At1g04560, AWPM-19-like family protein in Arabidopsis thaliana

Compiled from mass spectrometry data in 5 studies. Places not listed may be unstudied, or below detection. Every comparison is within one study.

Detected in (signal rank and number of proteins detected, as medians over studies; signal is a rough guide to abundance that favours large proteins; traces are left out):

- seed  #62 of 1400 (3 studies, 37 to 380)
- dry seed  #160 of 2800 (1 study)

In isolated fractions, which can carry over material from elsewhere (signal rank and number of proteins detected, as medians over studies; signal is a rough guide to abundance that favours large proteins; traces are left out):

- seed, polysomes  #27 of 5300 (1 study)
- seed, monosomes  #140 of 6300 (1 study)

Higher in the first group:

- seeds of Arabidopsis thaliana accession Cvi-0 vs seeds of Arabidopsis thaliana accession Col-0 | Cvi-0 vs Col-0, imbibed seeds, monosomal fraction | 4.5-fold (n=3)

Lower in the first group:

- seeds of Arabidopsis thaliana Col-0 | 48 h vs 26 h after imbibition | 5.5-fold (n=3)
- seeds of Arabidopsis thaliana Col-0 | 72 h vs 48 h after imbibition | 9.7-fold (n=3)
- seeds of Arabidopsis thaliana accession Cvi-0 | imbibed (48 h) vs after-ripened seeds, monosomal fraction | 2.8-fold (n=3)